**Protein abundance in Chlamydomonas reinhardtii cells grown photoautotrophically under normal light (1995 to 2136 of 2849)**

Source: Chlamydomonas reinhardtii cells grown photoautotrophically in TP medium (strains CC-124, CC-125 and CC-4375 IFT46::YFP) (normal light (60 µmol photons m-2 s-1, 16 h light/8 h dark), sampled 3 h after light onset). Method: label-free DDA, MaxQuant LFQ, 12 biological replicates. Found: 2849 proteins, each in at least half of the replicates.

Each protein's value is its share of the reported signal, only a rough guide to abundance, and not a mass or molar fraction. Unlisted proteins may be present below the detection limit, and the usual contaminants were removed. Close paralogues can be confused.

CHLRE_06g271700v5 (Metallopeptidase M20 family protein___(1 of 2) 3.4.17.4 - Gly-Xaa carboxypeptidase / Glycine carboxypeptidase): 28 ppm; DRC7 (Nexin-dynein regulatory complex 7___(1 of 1) PTHR35249:SF1 - COILED-COIL DOMAIN-CONTAINING PROTEIN LOBO): 28 ppm, found in 10 of 12; CHLRE_12g503350v5 (//unknown protein//): 28 ppm; SSS3 (Soluble starch synthase___(1 of 5) K00703 - starch synthase (E2.4.1.21, glgA)): 28 ppm, found in 9 of 12; CHLRE_08g381702v5 ((1 of 1) 1.2.1.79 - Succinate-semialdehyde dehydrogenase (NADP(+))): 28 ppm; CHLRE_14g611150v5 ((1 of 1) K11086 - small nuclear ribonucleoprotein B and B (SNRPB, SMB)): 28 ppm, found in 9 of 12; CHLRE_12g553100v5 ((1 of 1) PTHR15598 - AUTOANTIGEN RCD8): 28 ppm; CHLRE_13g582800v5 ((1 of 1) 6.3.2.11 - Carnosine synthase / Carnosine synthetase): 28 ppm; CHLRE_09g386550v5 ((1 of 1) K12492 - ADP-ribosylation factor GTPase-activating protein 1 (ARFGAP1)): 28 ppm, found in 11 of 12; CHLRE_12g540076v5 ((1 of 1) PTHR13980:SF15 - FACT COMPLEX SUBUNIT SPT16): 28 ppm; ORF2971 (Uncharacterized 341.7 kDa protein in psbD-psbC intergenic region): 28 ppm; FAP9 (Intraflagellar transport protein 22): 28 ppm.
CHLRE_06g278215v5 ((1 of 1) 3.1.2.4 - 3-hydroxyisobutyryl-CoA hydrolase): 28 ppm, found in 11 of 12; CHLRE_09g386986v5 (//unknown protein//): 28 ppm, found in 7 of 12; CHLRE_16g662200v5 (Putative adenylate cyclase___(1 of 1) 3.6.1.25//3.6.1.3 - Triphosphatase // Adenosinetriphosphatase / Triphosphatase): 28 ppm; TRXy (Chloroplastic thioredoxin y___(1 of 1) PTHR10438//PTHR10438:SF280 - THIOREDOXIN // THIOREDOXIN Y1, CHLOROPLASTIC-RELATED): 28 ppm, found in 11 of 12; GCH3 (Putative GTP cyclohydrolase___(1 of 1) K14652 - 3,4-dihydroxy 2-butanone 4-phosphate synthase / GTP cyclohydrolase II (ribBA)): 28 ppm, found in 10 of 12; CHLRE_17g696350v5 ((1 of 1) PTHR12454//PTHR12454:SF11 - TRIMERIC INTRACELLULAR CATION CHANNEL // PROTEIN Y57A10A.10): 28 ppm; CHLRE_16g650050v5 ((1 of 2) PTHR12231:SF112 - RHODANESE-LIKE DOMAIN-CONTAINING PROTEIN 14, CHLOROPLASTIC): 28 ppm, found in 7 of 12; CHLRE_06g263700v5 (//unknown protein//): 28 ppm, found in 8 of 12; CHLRE_06g281800v5 ((1 of 6) PF09353 - Domain of unknown function (DUF1995) (DUF1995)): 28 ppm, found in 10 of 12; MAPK3 (Mitogen-Activated Protein Kinase 3___(1 of 3) K04371 - mitogen-activated protein kinase 1/3 (MAPK1_3)): 28 ppm; SULP3 (Sulfate binding protein, component of chloroplast transporter SulP___(1 of 1) K02048 - sulfate transport system substrate-binding protein (cysP, sbp)): 28 ppm; CHLRE_09g413750v5 (Putative aminotransferase___(1 of 1) 2.6.1.48 - 5-aminovalerate transaminase / Delta-aminovalerate transaminase): 28 ppm, found in 11 of 12.
CPK4 (putative carbohydrate kinase___(1 of 1) K00852 - ribokinase (rbsK, RBKS)): 28 ppm, found in 11 of 12; RAT1 (Chloroplast tscA maturation factor___(1 of 1) PTHR14360//PTHR14360:SF1 - UNCHARACTERIZED // PROTEIN FMP32, MITOCHONDRIAL): 27 ppm, found in 10 of 12; SRP68 (Subunit of the Signal Recognition Particle___(1 of 1) K03107 - signal recognition particle subunit SRP68 (SRP68)): 27 ppm; FUO1 (Electron transfer flavoprotein-ubiquinone oxidoreductase___(1 of 1) 1.5.5.1 - Electron-transferring-flavoprotein dehydrogenase / ETF-ubiquinone oxidoreductase): 27 ppm; CHLRE_16g673953v5 (peptidylprolyl isomerase): 27 ppm, found in 7 of 12; GLD1 (Glucose-6-phosphate-1-dehydrogenase___(1 of 2) 1.1.1.49 - Glucose-6-phosphate dehydrogenase (NADP(+)) / GPD): 27 ppm; CHLRE_09g391949v5 ((1 of 1) PTHR23139//PTHR23139:SF61 - RNA-BINDING PROTEIN // SUBFAMILY NOT NAMED): 27 ppm; CHLRE_13g602650v5 ((1 of 1) PTHR12231//PTHR12231:SF150 - CTX-RELATED TYPE I TRANSMEMBRANE PROTEIN // RHODANESE-LIKE DOMAIN-CONTAINING PROTEIN 11, CHLOROPLASTIC): 27 ppm, found in 10 of 12; CHLRE_09g405800v5 ((1 of 1) PTHR11911//PTHR11911:SF109 - INOSINE-5-MONOPHOSPHATE DEHYDROGENASE RELATED // SUBFAMILY NOT NAMED): 27 ppm, found in 11 of 12; DRC10 (Dynein regulatory complex protein 10): 27 ppm; CHLRE_07g348250v5 ((1 of 1) K14840 - nucleolar protein 53 (NOP53, GLTSCR2)): 27 ppm, found in 9 of 12; CHLRE_03g210513v5 ((1 of 2) K05894 - 12-oxophytodienoic acid reductase (OPR)): 27 ppm, found in 9 of 12.
CHLRE_03g189450v5 ((1 of 2) PTHR22769:SF33 - NUCLEOSIDE DIPHOSPHATE-LINKED MOIETY X MOTIF 17): 27 ppm, found in 10 of 12; CHLRE_07g313122v5 ((1 of 2) 3.4.19.1 - Acylaminoacyl-peptidase / N-acylpeptide hydrolase): 27 ppm; ECT1 (CDP-Ethanolamine synthase___(1 of 1) 2.7.7.14 - Ethanolamine-phosphate cytidylyltransferase / Phosphorylethanolamine transferase): 27 ppm; CHLRE_10g461000v5 ((1 of 1) K14772 - U3 small nucleolar RNA-associated protein 20 (UTP20)): 27 ppm, found in 10 of 12; PBE1 (20S proteasome beta subunit E, type beta 5___(1 of 1) K02737 - 20S proteasome subunit beta 5 (PSMB5)): 27 ppm, found in 10 of 12; CHLRE_05g230850v5 (//unknown protein//): 27 ppm; CHLRE_16g655600v5 ((1 of 4) PF16016 - Domain of unknown function (DUF4782) (DUF4782)): 27 ppm; CHLRE_10g466450v5 ((1 of 16) KOG0131 - Splicing factor 3b, subunit 4): 27 ppm, found in 10 of 12; CHLRE_13g579566v5 ((1 of 11) 2.4.1.21 - Starch synthase / Starch (bacterial glycogen) synthase): 27 ppm, found in 11 of 12; IFT81 (Intraflagellar transport protein 81): 27 ppm; CHLRE_10g422700v5 (S-adenosyl-L-methionine-dependent methyltransferase___(1 of 2) KOG4300 - Predicted methyltransferase): 27 ppm, found in 10 of 12; LON1 (Mitochondrial LON protease___(1 of 1) K08675 - Lon-like ATP-dependent protease): 27 ppm.
BSD1 (3-beta hydroxysteroid dehydrogenase___(1 of 2) K07748 - sterol-4alpha-carboxylate 3-dehydrogenase (decarboxylating) (E1.1.1.170, NSDHL, ERG26)): 27 ppm, found in 10 of 12; CHLRE_17g730250v5 (Proteasome-interacting thioredoxin___(1 of 1) PTHR12175//PTHR12175:SF2 - AD039 HT014 THIOREDOXIN FAMILY TRP26 // SUBFAMILY NOT NAMED): 27 ppm, found in 7 of 12; CHLRE_03g143967v5 (//unknown protein//): 27 ppm, found in 6 of 12; CHLRE_03g169150v5 ((1 of 1) K13161 - heterogeneous nuclear ribonucleoprotein R (HNRNPR)): 27 ppm, found in 11 of 12; CHLRE_09g395362v5 ((1 of 5) 1.13.11.75 - All-trans-8-apo-beta-carotenal 15,15-oxygenase / 8-apo-beta-carotenal 15,15-oxygenase): 27 ppm, found in 11 of 12; CHLRE_06g260950v5 ((1 of 1) K12483 - EH domain-containing protein 1 (EHD1)): 27 ppm; RSP3 (Flagellar radial spoke protein 3): 27 ppm; SRP72 (Subunit of the Signal Recognition Particle___(1 of 1) K03108 - signal recognition particle subunit SRP72 (SRP72)): 27 ppm; ISA2 (Isoamylase-type starch debranching enzyme___(1 of 1) PTHR10357//PTHR10357:SF115 - ALPHA-AMYLASE // ISOAMYLASE 2, CHLOROPLASTIC): 27 ppm; CPLD62 (Conserved in the Plant Lineage and Diatoms___(1 of 2) PTHR14009 - LEUCINE ZIPPER-EF-HAND CONTAINING TRANSMEMBRANE PROTEIN): 27 ppm, found in 9 of 12; CHLRE_08g358900v5 ((1 of 3) 2.4.2.8 - Hypoxanthine phosphoribosyltransferase / Transphosphoribosidase): 27 ppm, found in 9 of 12; DEG9 (Deg protease___(1 of 4) PTHR22939:SF83 - PROTEASE DO-LIKE 2, CHLOROPLASTIC): 27 ppm, found in 11 of 12.
CHLRE_11g476351v5 (//unknown protein//): 27 ppm, found in 7 of 12; CHLRE_16g664850v5 ((1 of 1) PTHR23257//PTHR23257:SF430 - SERINE-THREONINE PROTEIN KINASE // SUBFAMILY NOT NAMED): 26 ppm; CHLRE_05g232752v5 ((1 of 1) PF08695 - Cytochrome oxidase complex assembly protein 1 (Coa1)): 26 ppm, found in 9 of 12; CHLRE_14g626500v5 ((1 of 15) PTHR22844 - F-BOX AND WD40 DOMAIN PROTEIN): 26 ppm; MCP28 (Mitochondrial substrate carrier protein___(1 of 3) K15103 - solute carrier family 25 (mitochondrial uncoupling protein), member 8/9 (UCP2_3, SLC25A8_9)): 26 ppm, found in 8 of 12; RSP4 (Flagellar radial spoke protein 4): 26 ppm; HSP70H (Heat shock protein 70H___(1 of 2) PTHR19375//PTHR19375:SF152 - HEAT SHOCK PROTEIN 70KDA // HEAT SHOCK 70 KDA PROTEIN COGNATE 1-RELATED): 26 ppm, found in 8 of 12; MPPA1 (Mitochondrial processing peptidase alpha subunit___(1 of 1) PTHR11851//PTHR11851:SF132 - METALLOPROTEASE // SUBFAMILY NOT NAMED): 26 ppm, found in 8 of 12; CHLRE_01g058886v5 (Uncharacterized protein): 26 ppm, found in 8 of 12; CHLRE_05g238322v5 ((1 of 1) PTHR10055//PTHR10055:SF9 - TRYPTOPHANYL-TRNA SYNTHETASE // PROTEIN OVULE ABORTION 4): 26 ppm, found in 7 of 12; DCC1 (Outer Arm Dynein Docking Complex 1): 26 ppm; CHLRE_09g395800v5 ((1 of 1) PTHR12857:SF0 - UPF0587 PROTEIN C1ORF123): 26 ppm, found in 6 of 12.
CHLRE_01g024150v5 (//unknown protein//): 26 ppm; UPF1 (UPF1-like RNA helicase, NMD protein___(1 of 1) PTHR10887:SF378 - REGULATOR OF NONSENSE TRANSCRIPTS 1 HOMOLOG): 26 ppm; DIC2 (Flagellar Outer Arm Dynein Intermediate Chain 2___(1 of 1) K11143 - dynein intermediate chain 2, axonemal (DNAI2)): 26 ppm; CHLRE_14g615000v5 (Methionine sulphoxide reductase, possibly a selenoprotein___(1 of 3) K07305 - peptide-methionine (R)-S-oxide reductase (msrB)): 26 ppm, found in 6 of 12; CHLRE_01g052000v5 ((1 of 1) PTHR13748:SF31 - COBW DOMAIN-CONTAINING PROTEIN 1): 26 ppm; COX23 (Cytochrome c oxidase assembly protein): 26 ppm, found in 10 of 12; RPB3 (DNA-directed RNA polymerase II, 36 kDa polypeptide___(1 of 1) K03011 - DNA-directed RNA polymerase II subunit RPB3 (RPB3, POLR2C)): 26 ppm, found in 10 of 12; CHLRE_17g731850v5 (Short-chain dehydrogenase/reductase___(1 of 1) 1.3.1.34 - 2,4-dienoyl-CoA reductase (NADPH) / 4-enoyl-CoA reductase (NADPH)): 26 ppm; CHLRE_09g398400v5 (Transient receptor potential ion channel protein___(1 of 1) PTHR13800 - TRANSIENT RECEPTOR POTENTIAL CATION CHANNEL, SUBFAMILY M, MEMBER 6): 26 ppm, found in 8 of 12; NTR3 (NADPH dependent thioredoxin reductase___(1 of 2) PTHR22912//PTHR22912:SF183 - DISULFIDE OXIDOREDUCTASE // SUBFAMILY NOT NAMED): 26 ppm, found in 8 of 12; CHLRE_16g673700v5 ((1 of 1) K14799 - pre-rRNA-processing protein TSR1 (TSR1)): 26 ppm; SNF1 (SNF1-related kinase___(1 of 1) PTHR24343//PTHR24343:SF183 - SERINE/THREONINE KINASE // SUBFAMILY NOT NAMED): 26 ppm.
NOP52 (RRP1-like protein___(1 of 1) K14849 - ribosomal RNA-processing protein 1 (RRP1)): 26 ppm, found in 8 of 12; DRP3 (Dynamin-related GTPase___(1 of 1) K17065 - dynamin 1-like protein (DNM1L)): 26 ppm; FAP269 (Ankyrin Repeat Flagellar Associated Protein 269___(1 of 1) PTHR24193:SF61 - ANKYRIN REPEAT DOMAIN-CONTAINING PROTEIN 66): 26 ppm, found in 11 of 12; CHLRE_09g398250v5 (//unknown protein//): 26 ppm, found in 7 of 12; CGLD9 (Conserved in the Green Lineage and Diatoms___(1 of 1) PF11255 - Protein of unknown function (DUF3054) (DUF3054)): 26 ppm, found in 6 of 12; CHLRE_12g554750v5 (Ubiquitin-like Protein___(1 of 1) KOG4495 - RNA polymerase II transcription elongation factor Elongin/SIII, subunit elongin B): 26 ppm, found in 11 of 12; CHLRE_17g701050v5 ((1 of 1) PTHR13100:SF10 - CELL GROWTH-REGULATING NUCLEOLAR PROTEIN): 26 ppm, found in 10 of 12; CHLRE_17g727100v5 ((1 of 2) PF14237 - Domain of unknown function (DUF4339) (DUF4339)): 26 ppm, found in 8 of 12; CHLRE_07g348500v5 (//unknown protein//): 26 ppm, found in 11 of 12; CHLRE_05g234050v5 (//unknown protein//): 26 ppm, found in 11 of 12; CHLRE_11g467556v5 (//unknown protein//): 26 ppm; CHLRE_17g716400v5 ((1 of 1) K14816 - pre-60S factor REI1 (REI1)): 26 ppm, found in 9 of 12.
Cre03.g188800.t1.1 (Nicotinate phosphoribosyltransferase___(1 of 1) PTHR11098//PTHR11098:SF2 - NICOTINATE PHOSPHORIBOSYLTRANSFERASE // SUBFAMILY NOT NAMED): 26 ppm, found in 8 of 12; CHLRE_16g672050v5 ((1 of 1) PTHR14097:SF7 - OXIDOREDUCTASE HTATIP2): 26 ppm, found in 11 of 12; PLAP1 (Plastid lipid associated protein___(1 of 16) PF04755 - PAP_fibrillin (PAP_fibrillin)): 26 ppm, found in 11 of 12; CHLRE_12g557250v5 ((1 of 1) PTHR11216//PTHR11216:SF1 - EH DOMAIN // SUBFAMILY NOT NAMED): 25 ppm, found in 8 of 12; CHLRE_04g225350v5 ((1 of 1) PTHR14445 - GRB10 INTERACTING GYF PROTEIN): 25 ppm, found in 10 of 12; SMP8 (U6 snRNA-associated Sm-like small nuclear riboprotein LSm3___(1 of 1) K12622 - U6 snRNA-associated Sm-like protein LSm3 (LSM3)): 25 ppm, found in 11 of 12; CHLRE_17g745097v5 (FAS1 domain-containing protein): 25 ppm; KLP1 (Kinesin motor protein___(1 of 3) K10397 - kinesin family member 6/9 (KIF6_9)): 25 ppm; CHLRE_07g336200v5 ((1 of 1) K11838 - ubiquitin carboxyl-terminal hydrolase 7 (USP7, UBP15)): 25 ppm; CHLRE_06g292700v5 ((1 of 6) K14498 - serine/threonine-protein kinase SRK2 (SNRK2)): 25 ppm; CHLRE_02g145100v5 (Calcium-transporting ATPase): 25 ppm, found in 11 of 12; CHLRE_16g657550v5 ((1 of 1) KOG2395 - Protein involved in vacuole import and degradation): 25 ppm.
CHLRE_01g020950v5 ((1 of 1) K14852 - regulator of ribosome biosynthesis (RRS1)): 25 ppm, found in 7 of 12; ATG16 (Autophagy related___(1 of 1) PTHR19878 - AUTOPHAGY PROTEIN 16-LIKE): 25 ppm; SRR12 (Speract/scavenger receptor, transmembrane glycoprotein___(1 of 1) PTHR24363//PTHR24363:SF0 - SERINE/THREONINE PROTEIN KINASE // SUBFAMILY NOT NAMED): 25 ppm; CHLRE_01g034380v5 (//unknown protein//): 25 ppm; CHLRE_12g543100v5 ((1 of 1) K03256 - tRNA (adenine-N(1)-)-methyltransferase non-catalytic subunit (TRM6, GCD10)): 25 ppm, found in 8 of 12; CHLRE_03g200991v5 ((1 of 1) K15262 - protein BCP1 (BCP1, BCCIP)): 25 ppm, found in 9 of 12; CHLRE_09g409850v5 (//unknown protein//): 25 ppm, found in 6 of 12; XAB2 (Transcription-coupled DNA repair protein, possible splicing factor___(1 of 1) K12867 - pre-mRNA-splicing factor SYF1 (SYF1, XAB2)): 25 ppm; GAP1 (Glyceraldehyde 3-phosphate dehydrogenase___(1 of 2) 1.2.1.12 - Glyceraldehyde-3-phosphate dehydrogenase (phosphorylating) / Triosephosphate dehydrogenase): 25 ppm, found in 8 of 12; CHLRE_12g512300v5 ((1 of 1) 1.13.11.12//1.13.11.58 - Linoleate 13S-lipoxygenase / Lipoxidase // Linoleate 9S-lipoxygenase / Linoleate 9-lipoxygenase): 25 ppm, found in 10 of 12; CHLRE_03g190281v5 (//unknown protein//): 25 ppm, found in 11 of 12; CHM1 (Chorismate mutase___(1 of 1) 5.4.99.5 - Chorismate mutase / Hydroxyphenylpyruvate synthase): 25 ppm.
SMPF (Small nuclear ribonucleoprotein SmF___(1 of 1) K11098 - small nuclear ribonucleoprotein F (SNRPF, SMF)): 25 ppm, found in 11 of 12; VLE1 (Sporangin___(1 of 13) 3.4.21.62 - Subtilisin): 25 ppm, found in 10 of 12; CHLRE_08g384200v5 ((1 of 3) PTHR10751//PTHR10751:SF2 - GUANYLATE BINDING PROTEIN // GUANYLATE-BINDING PROTEIN): 25 ppm; EZY7 (Early zygote expressed protein___(1 of 4) PF04232 - Stage V sporulation protein S (SpoVS) (SpoVS)): 25 ppm; DEG8 (Deg protease___(1 of 2) PTHR22939//PTHR22939:SF99 - SERINE PROTEASE FAMILY S1C HTRA-RELATED // PROTEASE DO-LIKE 8, CHLOROPLASTIC): 25 ppm; CHLRE_10g423400v5 ((1 of 2) 1.3.1.89 - tRNA-dihydrouridine(47) synthase (NAD(P)(+)) / tRNA-dihydrouridine synthase 3): 25 ppm, found in 11 of 12; CHLRE_12g503450v5 (Uncharacterized protein): 25 ppm; CHLRE_14g629500v5 ((1 of 1) PTHR21680:SF0 - COILED-COIL DOMAIN-CONTAINING PROTEIN 124): 25 ppm; CHLRE_03g197650v5 ((1 of 16) PF04755 - PAP_fibrillin (PAP_fibrillin)): 25 ppm; CHLRE_02g084750v5 ((1 of 1) PTHR24012//PTHR24012:SF497 - FAMILY NOT NAMED // TRNA SELENOCYSTEINE 1-ASSOCIATED PROTEIN 1): 25 ppm; CHLRE_02g074650v5 ((1 of 1) PTHR23244//PTHR23244:SF315 - KELCH REPEAT DOMAIN // SUBFAMILY NOT NAMED): 24 ppm; CHLRE_15g640250v5 ((1 of 1) K07562 - nonsense-mediated mRNA decay protein 3 (NMD3)): 24 ppm, found in 9 of 12.
CHLRE_13g582350v5 ((1 of 1) K12164 - ubiquitin-like modifier-activating enzyme 5 (UBA5, UBE1DC1)): 24 ppm, found in 9 of 12; CHLRE_05g232600v5 ((1 of 37) 3.4.24.38 - Gametolysin / Lysin): 24 ppm; GEA1 (Putative lysophospholipase, glycerol-ester acylhydrolase___(1 of 4) 3.1.1.23 - Acylglycerol lipase / Monoacylglycerol lipase): 24 ppm, found in 11 of 12; TRX17 (Thioredoxin___(1 of 2) KOG0907//KOG0910 - Thioredoxin // Thioredoxin-like protein): 24 ppm; SOUL5 (Uncharacterized protein): 24 ppm; CHLRE_10g438700v5 ((1 of 1) K14556 - U3 small nucleolar RNA-associated protein 12 (DIP2, UTP12, WDR3)): 24 ppm; FHL1 (FtsH-like ATPase___(1 of 1) PTHR23076//PTHR23076:SF61 - METALLOPROTEASE M41 FTSH // SUBFAMILY NOT NAMED): 24 ppm; CHLRE_12g510000v5 ((1 of 2) PF05542 - Protein of unknown function (DUF760) (DUF760)): 24 ppm, found in 11 of 12; CHLRE_07g331750v5 ((1 of 8) PF12680 - SnoaL-like domain (SnoaL_2)): 24 ppm, found in 7 of 12; CHLRE_02g107950v5 (//unknown protein//): 24 ppm, found in 11 of 12.